**Leishmania donovani LDBPK_282220 (Mitochondrial DEAD box protein, putative) [E9BJU3]**

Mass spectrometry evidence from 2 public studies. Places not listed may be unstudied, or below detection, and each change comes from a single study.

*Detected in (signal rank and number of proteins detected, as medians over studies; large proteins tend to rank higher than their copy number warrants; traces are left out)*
* cultured cells — rank 830 of 5800 (2 studies, 680 to 980)

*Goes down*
* Leishmania donovani ornithine decarboxylase deletion (del-odc) promastigotes; 48 h putrescine starvation vs putrescine-supplemented 0 h: 1.3-fold (n=3)
* Leishmania donovani spermidine synthase deletion (del-spdsyn) promastigotes; 48 h spermidine starvation vs spermidine-supplemented 0 h: 1.3-fold (n=3)